Bacteroides thetaiotaomicron BT_0572 (Acetohydroxyacid synthase small subunit Related)

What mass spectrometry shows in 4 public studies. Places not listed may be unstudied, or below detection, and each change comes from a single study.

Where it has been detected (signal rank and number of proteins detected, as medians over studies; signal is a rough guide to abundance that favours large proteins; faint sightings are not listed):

* cultured cells (Bacteroides thetaiotaomicron with Agathobacter rectalis)  #570 of 2000 (1 study)
* cultured cells  #600 of 1900 (4 studies, 520 to 810)

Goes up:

* egg-white protein vs glucose as sole carbon source — Bacteroides thetaiotaomicron VPI-5482 cultures in minimal medium — 2.2× (n=3)
* mucin vs glucose as sole carbon source — Bacteroides thetaiotaomicron VPI-5482 cultures in minimal medium — 2.5× (n=3)
* soy protein vs glucose as sole carbon source — Bacteroides thetaiotaomicron VPI-5482 cultures in minimal medium — 2.2× (n=3)
* yeast protein vs glucose as sole carbon source — Bacteroides thetaiotaomicron VPI-5482 cultures in minimal medium — 3× (n=3)

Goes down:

* BT1221 (G6PDH) deletion vs wild type — whole cells of Bacteroides thetaiotaomicron VPI-5482 — 1.8× (n=6)
* rokA deletion in ppGpp0 background vs ppGpp0 alone — whole cells of Bacteroides thetaiotaomicron VPI-5482 — 1.6× (n=6)